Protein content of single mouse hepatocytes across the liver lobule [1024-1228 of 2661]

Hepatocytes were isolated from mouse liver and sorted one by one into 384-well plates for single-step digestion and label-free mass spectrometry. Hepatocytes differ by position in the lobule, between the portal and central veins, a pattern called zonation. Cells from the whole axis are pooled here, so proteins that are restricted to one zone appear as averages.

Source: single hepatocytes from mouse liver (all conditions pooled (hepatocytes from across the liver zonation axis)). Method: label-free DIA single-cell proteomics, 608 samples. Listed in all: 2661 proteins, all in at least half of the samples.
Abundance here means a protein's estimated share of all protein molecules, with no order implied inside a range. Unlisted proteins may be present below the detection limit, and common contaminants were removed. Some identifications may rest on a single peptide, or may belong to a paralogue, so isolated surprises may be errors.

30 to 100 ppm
gene,protein name
Abcb10,"ATP-binding cassette sub-family B member 10, mitochondrial"
Abcb4,Phosphatidylcholine translocator ABCB4
Abcb7,"Iron-sulfur clusters transporter ABCB7, mitochondrial"
Abcg2,Broad substrate specificity ATP-binding cassette transporter ABCG2
Acad10,Acyl-CoA dehydrogenase family member 10
Acnat1,Acyl-coenzyme A amino acid N-acyltransferase 1
Acot7,Cytosolic acyl coenzyme A thioester hydrolase
Acp6,Lysophosphatidic acid phosphatase type 6
Acss3,"Acyl-CoA synthetase short-chain family member 3, mitochondrial"
Actn4,Alpha-actinin-4
Afg1l,AFG1-like ATPase
Agpat2,1-acyl-sn-glycerol-3-phosphate acyltransferase beta
Akr1a1,Aldo-keto reductase family 1 member A1
Aldh1a7,"Aldehyde dehydrogenase, cytosolic 1"
Alg5,Dolichyl-phosphate beta-glucosyltransferase
Amfr,E3 ubiquitin-protein ligase AMFR
Anp32a,Acidic leucine-rich nuclear phosphoprotein 32 family member A
Anxa7,Annexin A7
Apoc1,Apolipoprotein C-I
Arf5,ADP-ribosylation factor 5
Armc1,Armadillo repeat-containing protein 1
Atp1b3,Sodium/potassium-transporting ATPase subunit beta-3
Atp6v1a,V-type proton ATPase catalytic subunit A
Atp6v1g1,V-type proton ATPase subunit G 1
Bnip1,Vesicle transport protein SEC20
Caprin1,Caprin-1
Capza2,F-actin-capping protein subunit alpha-2
Cbr3,Carbonyl reductase [NADPH] 3
Cbs,Cystathionine beta-synthase
Ccdc51,Mitochondrial potassium channel
Cct6a,T-complex protein 1 subunit zeta
Ces1e,Carboxylesterase 1E
Chpt1,Cholinephosphotransferase 1
Cisd3,"CDGSH iron-sulfur domain-containing protein 3, mitochondrial"
Clcc1,Chloride channel CLIC-like protein 1
Clpb,Mitochondrial disaggregase
Copb2,Coatomer subunit beta'
Copz1,Coatomer subunit zeta-1
Ctla2b,Protein CTLA-2-beta
Ctnnd1,Catenin delta-1
Ctsa,Lysosomal protective protein
Cyp4a14,Cytochrome P450 4A14
Cyp7b1,Cytochrome P450 7B1
Dap3,Small ribosomal subunit protein mS29
Dars1,"Aspartate--tRNA ligase, cytoplasmic"
Derl2,Derlin-2
Dgat1,Diacylglycerol O-acyltransferase 1
Dhcr7,7-dehydrocholesterol reductase
Dhdh,"Trans-1,2-dihydrobenzene-1,2-diol dehydrogenase"
Dhrs3,Short-chain dehydrogenase/reductase 3
Dhx9,ATP-dependent RNA helicase A
Dpyd,Dihydropyrimidine dehydrogenase [NADP(+)]
Dpys,Dihydropyrimidinase
Dstn,Destrin
Egfr,Epidermal growth factor receptor
Emc1,ER membrane protein complex subunit 1
Emc10,ER membrane protein complex subunit 10
Emc4,ER membrane protein complex subunit 4
Emc6,ER membrane protein complex subunit 6
Enpp1,Ectonucleotide pyrophosphatase/phosphodiesterase family member 1
Ergic3,Endoplasmic reticulum-Golgi intermediate compartment protein 3
F2,Prothrombin
Faf2,FAS-associated factor 2
Fhit,Bis(5'-adenosyl)-triphosphatase
Flot2,Flotillin-2
Gadd45gip1,Large ribosomal subunit protein mL64
Gar1,H/ACA ribonucleoprotein complex subunit 1
Gemin5,Gem-associated protein 5
Ggcx,Vitamin K-dependent gamma-carboxylase
Gmpr,GMP reductase 1
Got1,"Aspartate aminotransferase, cytoplasmic"
Gpx4,Phospholipid hydroperoxide glutathione peroxidase GPX4
Gys2,"Glycogen [starch] synthase, liver"
H2-D1,"H-2 class I histocompatibility antigen, D-B alpha chain"
Hars2,"Histidine--tRNA ligase, mitochondrial"
Hdlbp,Vigilin
Hint1,Adenosine 5'-monophosphoramidase HINT1
Hras,GTPase HRas
Hsbp1,Heat shock factor-binding protein 1
Hsp90aa1,Heat shock protein HSP 90-alpha
Iars1,"Isoleucine--tRNA ligase, cytoplasmic"
Igtp,Immunity-related GTPase family M protein 3
Iigp1,Interferon-inducible GTPase 1
Lamtor1,Ragulator complex protein LAMTOR1
Lamtor3,Ragulator complex protein LAMTOR3
Lasp1,LIM and SH3 domain protein 1
Lclat1,Lysocardiolipin acyltransferase 1
Ldah,Lipid droplet-associated hydrolase
Lipa,Lysosomal acid lipase/cholesteryl ester hydrolase
Magoh,Protein mago nashi homolog
Man2a1,Alpha-mannosidase 2
Maoa,Amine oxidase [flavin-containing] A
Matr3,Matrin-3
Mix23,Protein MIX23
Mrpl19,Large ribosomal subunit protein bL19m
Mrpl3,Large ribosomal subunit protein uL3m
Mrpl33,Large ribosomal subunit protein bL33m
Mrpl37,Large ribosomal subunit protein mL37
Mrpl39,Large ribosomal subunit protein mL39
Mrpl4,Large ribosomal subunit protein uL4m
Mrpl47,Large ribosomal subunit protein uL29m
Mrps14,Small ribosomal subunit protein uS14m
Mrps16,Small ribosomal subunit protein bS16m
Mrps18b,Small ribosomal subunit protein mS40
Mrps34,Small ribosomal subunit protein mS34
Mtnd4,NADH-ubiquinone oxidoreductase chain 4
Mug1,Murinoglobulin-1
Ndufaf1,"Complex I intermediate-associated protein 30, mitochondrial"
Ndufaf3,NADH dehydrogenase [ubiquinone] 1 alpha subcomplex assembly factor 3
Nit1,Deaminated glutathione amidase
Nomo1,BOS complex subunit NOMO1
Odr4,Protein odr-4 homolog
Pals2,Protein PALS2
Paqr9,Membrane progesterone receptor epsilon
Pcbd2,Pterin-4-alpha-carbinolamine dehydratase 2
Pcbp1,Poly(rC)-binding protein 1
Pcbp2,Poly(rC)-binding protein 2
Pcyt1a,Choline-phosphate cytidylyltransferase A
Pex11g,Peroxisomal membrane protein 11C
Pex14,Peroxisomal membrane protein PEX14
Pex3,Peroxisomal biogenesis factor 3
Pgam5,"Serine/threonine-protein phosphatase PGAM5, mitochondrial"
Phf5a,PHD finger-like domain-containing protein 5A
Picalm,Phosphatidylinositol-binding clathrin assembly protein
Pnp,Purine nucleoside phosphorylase
Ppt1,Palmitoyl-protein thioesterase 1
Prdx4,Peroxiredoxin-4
Psmc1,26S proteasome regulatory subunit 4
Psmc3,26S proteasome regulatory subunit 6A
Psmd14,26S proteasome non-ATPase regulatory subunit 14
Psmd3,26S proteasome non-ATPase regulatory subunit 3
Psmd6,26S proteasome non-ATPase regulatory subunit 6
Psmd7,26S proteasome non-ATPase regulatory subunit 7
Ptcd2,"Pentatricopeptide repeat-containing protein 2, mitochondrial"
Ptrh2,"Peptidyl-tRNA hydrolase 2, mitochondrial"
Pzp,Pregnancy zone protein
Rab35,Ras-related protein Rab-35
Rab43,Ras-related protein Rab-43
Rab5a,Ras-related protein Rab-5A
Rab8a,Ras-related protein Rab-8A
Rbm14,RNA-binding protein 14
Rdh13,Retinol dehydrogenase 13
Reep3,Receptor expression-enhancing protein 3
Rer1,Protein RER1
Rexo2,"Oligoribonuclease, mitochondrial"
Rgn,Regucalcin
Rhot2,Mitochondrial Rho GTPase 2
Rnf185,E3 ubiquitin-protein ligase RNF185
Rps24,Small ribosomal subunit protein eS24
Rtcb,RNA-splicing ligase RtcB homolog
Sap18,Histone deacetylase complex subunit SAP18
Sc5d,Lathosterol oxidase
Scarb1,Scavenger receptor class B member 1
Scpep1,Retinoid-inducible serine carboxypeptidase
Sdhaf3,"Succinate dehydrogenase assembly factor 3, mitochondrial"
Sdhd,"Succinate dehydrogenase [ubiquinone] cytochrome b small subunit, mitochondrial"
Sec14l4,SEC14-like protein 4
Sel1l,Protein sel-1 homolog 1
Sephs2,"Selenide, water dikinase 2"
Sf3b2,Splicing factor 3B subunit 2
Sgpl1,Sphingosine-1-phosphate lyase 1
Sirt5,"NAD-dependent protein deacylase sirtuin-5, mitochondrial"
Slc13a2,Solute carrier family 13 member 2
Slc16a10,Monocarboxylate transporter 10
Slc25a12,"Electrogenic aspartate/glutamate antiporter SLC25A12, mitochondrial"
Slc25a16,Solute carrier family 25 member 16
Slc25a21,Mitochondrial 2-oxodicarboxylate carrier
Slc39a7,Zinc transporter SLC39A7
Slco2b1,Solute carrier organic anion transporter family member 2B1
Snap23,Synaptosomal-associated protein 23
Snrpa,U1 small nuclear ribonucleoprotein A
Srd5a1,3-oxo-5-alpha-steroid 4-dehydrogenase 1
Srsf2,Serine/arginine-rich splicing factor 2
Srsf4,Serine/arginine-rich splicing factor 4
Srsf6,Serine/arginine-rich splicing factor 6
Stard10,START domain-containing protein 10
Steap3,Metalloreductase STEAP3
Sult1a1,Sulfotransferase 1A1
Syncrip,Heterogeneous nuclear ribonucleoprotein Q
Tbca,Tubulin-specific chaperone A
Tbrg4,FAST kinase domain-containing protein 4
Tfr2,Transferrin receptor protein 2
Thrap3,Thyroid hormone receptor-associated protein 3
Timm23,Mitochondrial import inner membrane translocase subunit Tim23
Timmdc1,"Complex I assembly factor TIMMDC1, mitochondrial"
Tlcd4,TLC domain-containing protein 4
Tma7,Translation machinery-associated protein 7
Tmem167a,Protein kish-A
Tmem230,Transmembrane protein 230
Tmem70,"Transmembrane protein 70, mitochondrial"
Tmem97,Sigma intracellular receptor 2
Tor1aip2,Torsin-1A-interacting protein 2
Tpd52l2,Tumor protein D54
Tpt1,Translationally-controlled tumor protein
Ttpa,Alpha-tocopherol transfer protein
Tuba4a,Tubulin alpha-4A chain
Tubb2a,Tubulin beta-2A chain
Txnl1,Thioredoxin-like protein 1
U2af1,Splicing factor U2AF 35 kDa subunit
Ube2g2,Ubiquitin-conjugating enzyme E2 G2
Ugt3a1,UDP-glucuronosyltransferase 3A1
Urad,2-oxo-4-hydroxy-4-carboxy-5-ureidoimidazoline decarboxylase
Yars2,"Tyrosine--tRNA ligase, mitochondrial"
Ybx1,Y-box-binding protein 1
Ywhab,14-3-3 protein beta/alpha